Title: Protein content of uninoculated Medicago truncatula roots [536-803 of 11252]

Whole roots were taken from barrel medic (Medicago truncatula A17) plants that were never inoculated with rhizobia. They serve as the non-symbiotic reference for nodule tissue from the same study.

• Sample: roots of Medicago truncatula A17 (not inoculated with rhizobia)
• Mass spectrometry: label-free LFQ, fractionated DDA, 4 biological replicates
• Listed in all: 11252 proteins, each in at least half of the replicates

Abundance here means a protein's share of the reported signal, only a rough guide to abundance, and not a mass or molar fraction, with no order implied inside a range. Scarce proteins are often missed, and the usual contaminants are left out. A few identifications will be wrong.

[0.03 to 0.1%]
• 11405234 (Gamma interferon inducible lysosomal thiol reductase)
• 11405364 (General substrate transporter)
• 11405498 (Glutathione S-transferase, amino-terminal domain protein)
• 11405797 (MAP3K-like kinase)
• 11405915 (40S ribosomal protein S24)
• 11405917 (Inositol-1-monophosphatase)
• 11405949 (Germin-like protein)
• 11406190 (Galactose oxidase/kelch repeat protein)
• 11406524 (Putative inorganic diphosphatase)
• 11406536 (Protein TIC110)
• 11406801 (Translation elongation factor EF-2 subunit)
• 11407606 (Aspartic proteinase nepenthesin-like protein)
• 11408702 (RAB GTPase-like protein A1D)
• 11408730 (Fasciclin domain protein)
• 11408752 (ABC transporter B family protein)
• 11409349 (Abscisic acid receptor PYR1-like protein)
• 11409419 (Glutathione S-transferase, amino-terminal domain protein)
• 11409527 (Benzyl alcohol O-benzoyltransferase)
• 11410362 (Eukaryotic translation initiation factor 2 alpha)
• 11411167 (Import receptor subunit TOM40-like protein)
• 11412443 (Obg-like ATPase 1)
• 11412510 (40S ribosomal protein S28-1)
• 11412511 (Blue (Type 1) copper domain)
• 11413411 (Cytochrome C oxidase)
• 11414665 (Putative valine--tRNA ligase)
• 11414689 (Nascent polypeptide-associated complex subunit beta)
• 11414871 (Tubulin beta chain)
• 11415233 (LRR receptor-like kinase)
• 11415346 (NADH ubiquinone oxidoreductase B22-like subunit)
• 11415714 (Macrophage migration inhibition factor-like protein)
• 11415814 (Isopentenyl-diphosphate delta-isomerase)
• 11416562 (Ubiquinol oxidase)
• 11416662 (Glutathione S-transferase, amino-terminal domain protein)
• 11417397 (Nascent proteinassociated complex alpha chain)
• 11418019 (Putative T-complex protein 1, alpha subunit)
• 11418037 (Syntaxin of plants 122 protein)
• 11418281 (NADPH:quinone oxidoreductase-like protein)
• 11418591 (Putative molybdate-transporting ATPase)
• 11419041 (Importin beta-3, putative)
• 11419641 (Heat shock protein 81-2)
• 11419921 (Germin-like protein)
• 11420132 (Putative UDP-glucuronate decarboxylase)
• 11420195 (Kunitz type trypsin inhibitor / miraculin)
• 11420634 (UDP-glucosyltransferase family protein)
• 11420883 (Dynamin-2B-like protein)
• 11420905 (T-complex protein 1 subunit eta)
• 11421373 (Putative chaperonin Cpn60/TCP-1 family, chaperone tailless complex polypeptide 1 (TCP-1))
• 11421620 (Clathrin light chain)
• 11421836 (Porin/voltage-dependent anion-selective channel protein)
• 11422304 (60S ribosomal L14-like protein)
• 11422349 (Glutathione S-transferase, amino-terminal domain protein)
• 11424764 (Putative H(+)-transporting two-sector ATPase)
• 11425066 (Xyloglucanase-specific endoglucanase inhibitor protein)
• 11425147 (Inorganic pyrophosphatase)
• 11425352 (60S ribosomal protein L26-1)
• 11425675 (26S proteasome non-ATPase regulatory subunit-like protein)
• 11426025 (Glucose-6-phosphate isomerase)
• 11427470 (Putative tripeptidyl-peptidase II)
• 11427505 (LRR receptor-like kinase)
• 11428040 (Ferritin)
• 11428411 (Caffeic acid O-methyltransferase)
• 11428802 (Transmembrane 9 superfamily member)
• 11429175 (Aicarft/IMPCHase bienzyme family protein)
• 11429298 (NADH dehydrogenase [ubiquinone] flavoprotein 1, mitochondrial)
• 11429414 (Diaminopimelate decarboxylase)
• 11429415 (Putative S-phase kinase-associated protein)
• 11430753 (Peptidylprolyl isomerase)
• 11431381 (Glycosyltransferase)
• 11431785 (Peroxidase)
• 11431799 (FH protein interacting protein FIP1, putative)
• 11432294 (Putative Serpin family protein)
• 11433292 (Plastid fibrillin)
• 11433372 (Putative tetratricopeptide-like helical domain-containing protein)
• 11433435 (60S ribosomal L28-like protein)
• 11433466 (Putative cytochrome b-c1 complex subunit 9)
• 11433504 (NAD(P)-binding rossmann-fold protein)
• 11434402 (LRR receptor-like kinase)
• 11434432 (Glucose-6-phosphate isomerase)
• 11434619 (Epoxide hydrolase)
• 11435009 (Major intrinsic protein (MIP) family transporter)
• 11435275 (Cytoplasmic C-1-tetrahydrofolate synthase)
• 11435279 (Phospholipase D)
• 11435338 (Transmembrane protein, putative)
• 11435802 (Multi-copper oxidase-like protein)
• 11436300 (Putative Heat shock chaperonin-binding, tetratricopeptide-like helical domain-containing protein)
• 11436386 (Fasciclin domain protein)
• 11437019 (UDP-glucosyltransferase family protein)
• 11437588 (Cytochrome b561 and DOMON domain-containing protein)
• 11438158 (Methylthioribose-1-phosphate isomerase)
• 11439043 (Inosine-5-monophosphate dehydrogenase)
• 11439565 (Polyadenylate-binding protein RBP47C)
• 11439650 (Plasma membrane ATPase)
• 11440405 (3-oxoacyl-[acyl-carrier-protein] reductase)
• 11440804 (LRR receptor-like kinase)
• 11441602 (Alanine--tRNA ligase)
• 11441722 (Cupin family protein)
• 11441811 (Ribosomal protein L15)
• 11442175 (Biotin carboxylase)
• 11442277 (2-oxoacid dehydrogenase acyltransferase family protein)
• 11442639 (Cytochrome b-c1 complex subunit Rieske, mitochondrial)
• 11442711 (Putative ribosomal protein S11)
• 11443216 (Fiber protein Fb15)
• 11443228 (L-ascorbate peroxidase)
• 11443374 (Plastocyanin-like domain protein)
• 11444431 (Cytochrome b5-like heme/steroid-binding domain protein)
• 11445434 (ATP-dependent Clp protease proteolytic subunit)
• 11445536 (Chalcone-flavonone isomerase family protein)
• 11445692 (Nodulin-like protein)
• 11445757 (Secretory carrier-associated membrane protein)
• 11445801 (2-isopropylmalate synthase)
• 11446007 (NADH dehydrogenase [ubiquinone] 1 alpha subcomplex subunit 6)
• 11446328 (Calcium-dependent lipid-binding (CaLB domain) family protein)
• 11446466 (Nascent proteinassociated complex alpha chain)
• 11446664 (Putative major facilitator, sugar transporter, major facilitator superfamily)
• 11446851 (Pyridoxal 5-phosphate synthase subunit PDX1)
• 25480792 (Annexin)
• 25480899 (Putative thioredoxin-like protein)
• 25480902 (Plastocyanin-like domain protein)
• 25481906 (Sulfate transporter-like protein)
• 25482166 (Ornithine carbamoyltransferase)
• 25482355 (Probable 6-phosphogluconolactonase)
• 25483053 (NADH-ubiquinone oxidoreductase B16.6 subunit)
• 25483109 (3-ketoacyl-CoA thiolase 2, peroxisomal-like protein)
• 25483270 (Carboxypeptidase)
• 25483767 (40S ribosomal protein S17)
• 25484086 (60S ribosomal L35-like protein)
• 25484198 (NADH-ubiquinone oxidoreductase 39 kDa subunit)
• 25484216 (60S ribosomal L23-like protein)
• 25484247 (Dolichyl-diphosphooligosaccharide--protein glycosyltransferase subunit 2)
• 25484261 (60S ribosomal L21-like protein)
• 25484337 (40S ribosomal protein S15-4)
• 25484670 (Sodium/hydrogen exchanger)
• 25484875 (Legume lectin beta domain protein)
• 25485057 (Short-chain dehydrogenase TIC 32)
• 25485317 (Cytoplasmic-like arginine-tRNA ligase)
• 25485511 (Ubiquitin receptor RAD23)
• 25485588 (Diphosphomevalonate decarboxylase)
• 25485755 (Pollen protein Ole E I-like protein)
• 25486097 (Extracellular dermal glycoprotein)
• 25486099 (Xyloglucanase-specific endoglucanase inhibitor protein)
• 25487039 (Glutathione S-transferase 3)
• 25487252 (Class I glutamine amidotransferase superfamily protein)
• 25488128 (Multidrug resistance protein ABC transporter family protein)
• 25488222 (DEAD-box ATP-dependent RNA helicase)
• 25489582 (Eukaryotic translation initiation factor 2c, putative)
• 25489902 (Glutathione S-transferase, amino-terminal domain protein)
• 25490202 (Gamma carbonic anhydrase-like protein)
• 25490487 (Eukaryotic translation initiation factor 5A)
• 25490757 (Proliferating cell nuclear antigen)
• 25491489 (Ammonium transporter)
• 25492007 (Protein transporter Sec31)
• 25493284 (26S proteasome regulatory particle triple-A ATPase protein)
• 25493371 (Tubulin beta chain)
• 25493746 (Putative SOUL heme-binding protein)
• 25494079 (Epoxide hydrolase)
• 25494185 (Stress responsive A/B barrel domain protein)
• 25494677 (Flavonol synthase/flavanone 3-hydroxylase)
• 25495079 (Pyruvate kinase)
• 25495172 (Formate dehydrogenase, mitochondrial)
• 25495714 (Glucose-6-phosphate 1-dehydrogenase)
• 25496642 (Annexin)
• 25496745 (Linker histone H1 and h5 family protein)
• 25497124 (Putative Band 7 domain-containing protein)
• 25498039 (Glutaredoxin C4)
• 25498194 (40S ribosomal protein S8)
• 25498196 (Peptidylprolyl isomerase)
• 25499599 (60S ribosomal protein L18-3)
• 25499807 (Glycyl-tRNA synthetase/glycine-tRNA ligase)
• 25500090 (Nucleoside diphosphate kinase)
• 25500148 (Alpha/beta fold hydrolase)
• 25500667 (Importin-alpha re-exporter, putative)
• 25501877 (RAB GTPase-like protein A1D)
• 25502016 (Gamma carbonic anhydrase-like protein)
• 25502158 (COP1-interactive protein, putative)
• 25502197 (Dynamin-like protein 1E)
• 25502229 (Importin subunit beta-like protein)
• 25502259 (ATP synthase G subunit family protein)
• A0A072TPW7 (Phosphoenolpyruvate carboxylase)
• A0A072TQN5 (Phosphatase 2C family protein)
• A0A072TYY4 (Ribulose-phosphate 3-epimerase)
• A0A072U1R9 (Calmodulin-domain kinase CDPK protein)
• A0A072U2I5 (HR-like lesion-inducing protein)
• A0A072U3U0 (CS domain protein)
• A0A072UCB1 (Translocon-associated protein beta family-like protein)
• A0A072UET3 (60S ribosomal protein L35a-3)
• A0A072UGS7 (Calcium-transporting ATPase)
• A0A072UH65 (Fatty acyl-CoA synthetase family protein)
• A0A072UX65 (40S ribosomal protein S25)
• A0A072V056 (Enhanced disease susceptibility protein)
• A0A072V3N8 (T-complex protein 1 subunit delta)
• A0A072VKC4 (Syntaxin of plants protein)
• A0A072VN38 (Acetyltransferase component of pyruvate dehydrogenase complex)
• A0A072VP40 (Pyruvate kinase)
• A2Q199 (Chaperone DnaK)
• A2Q570 (Beta-galactosidase)
• aoc (Allene oxide cyclase)
• B7FHV5 (Putative nucleophile aminohydrolase)
• B7FN54 (40S ribosomal protein S27)
• CYP73A3 (Coumarate 4-hydroxylase)
• CYP81E7 (Isoflavone 2'-hydroxylase)
• G7I3K9 (Vacuolar protein sorting-associated protein 11 homolog)
• G7IAC6 (Uncharacterized protein)
• G7IAZ5 (Pti1-like kinase)
• G7IID8 (Glutaredoxin C4)
• G7IIL4 (Nucleosome assembly protein)
• G7IYF6 (Cellulose synthase-like protein D3)
• G7J2W4 (Myosin heavy chain-like protein)
• G7J4Y2 (Thylakoid-bound ascorbate peroxidase)
• G7J5U6 (26S proteasome non-ATPase regulatory subunit 3)
• G7JB93 (Phosphoinositide phospholipase C)
• G7JG67 (Putative nucleotide-binding alpha-beta plait domain-containing protein)
• G7JLL1 (Pathogenesis-related protein bet V I family protein)
• G7JNP9 (Mitogen-activated protein kinase)
• G7JPM8 (Gamma-aminobutyrate transaminase)
• G7JPU2 (Putative dual-specificity kinase TKL-Pl-4 family)
• G7JR10 (Cytosolic purine 5-nucleotidase)
• G7JZK0 (Asparagine synthetase [glutamine-hydrolyzing])
• G7K036 (Lipoxygenase)
• G7K080 (Ubiquitin-40S ribosomal S27a-like protein)
• G7K0L3 (Peroxisomal acetoacetyl-coenzyme A thiolase)
• G7KDJ3 (Succinate dehydrogenase [ubiquinone] flavoprotein subunit, mitochondrial)
• G7KER8 (3-hydroxy-3-methylglutaryl coenzyme A synthase)
• G7KEZ8 (Gamma carbonic anhydrase-like protein)
• G7KFG8 (Calmodulin-domain kinase CDPK protein)
• G7KH23 (LRR receptor-like kinase)
• G7L0K9 (Eukaryotic translation initiation factor 3 subunit A)
• G7L8Y6 (Cytosolic aldehyde dehydrogenase RF2C)
• G7LCC0 (26S proteasome non-ATPase regulatory subunit 1 homolog)
• G7LD29 (Protein transporter Sec61 subunit alpha-like protein)
• G7LFT6 (Putative succinate-semialdehyde dehydrogenase (Acetylating))
• G7LHC7 (TPR domain kinase)
• GS2 (Glutamine synthetase)
• His1 (Histone H1)
• I3S6I7 (V-type proton ATPase subunit G)
• I3SGW1 (Lipid transfer protein)
• I3SKQ8 (60S ribosomal protein L24)
• I3T4L2 (Putative PH domain-containing protein)
• I3T5P2 (Copper ion-binding protein)
• MTR_0034s0060 (Rhamnose biosynthetic-like enzyme)
• MTR_1g088260 (DUF538 family protein)
• MTR_2g028790 (Putative Longin-like domain-containing protein)
• MTR_2g040160 (Animal HSPA9 nucleotide-binding domain protein)
• MTR_2g067660 (Succinate-semialdehyde dehydrogenase)
• MTR_2g076490 (Epidermis-specific secreted EP1-like glycoprotein)
• MTR_2g102670 (Drug resistance transporter-like ABC domain protein)
• MTR_2g436030 (Acyl-CoA dehydrogenase)
• MTR_4g013100 (D-glycerate dehydrogenase/hydroxypyruvate reductase)
• MTR_4g076030 (Uro-adherence factor A, putative)
• MTR_4g078200 (Prohibitin)
• MTR_4g088190 (Isoflavone 4-O-methyltransferase)
• MTR_4g107730 (SPFH/band 7/PHB domain membrane-associated family protein)
• MTR_5g087870 (Eukaryotic translation initiation factor 2c, putative)
• MTR_5g099070 (Niemann-pick C1-like protein)
• MTR_6g039950 (Quinone oxidoreductase-like protein)
• MTR_6g071595 (Annexin)
• MTR_7g029030 (Peroxidase)
• MTR_7g034395 (Putative 2-methylene-furan-3-one reductase)
• MTR_7g053180 (60S ribosomal protein L32-1)
• MTR_7g066870 (Acetyl-CoA carboxylase, carboxyl transferase, alpha subunit)
• MTR_7g098740 (Drug resistance transporter-like ABC domain protein)
• MTR_7g110660 (Prolyl-tRNA synthetase family protein)
• MTR_7g114050 (Histone H2A)
• MTR_7g118060 (60S acidic ribosomal protein)
• MTR_8g023550 (26S proteasome regulatory complex protein)
• MTR_8g098525 (Peptidase M1 family aminopeptidase N)
• MTR_8g102330 (Profilin)
• PLC1 (Phosphoinositide phospholipase C)
• Q2HVS3 (60S ribosomal L34-like protein)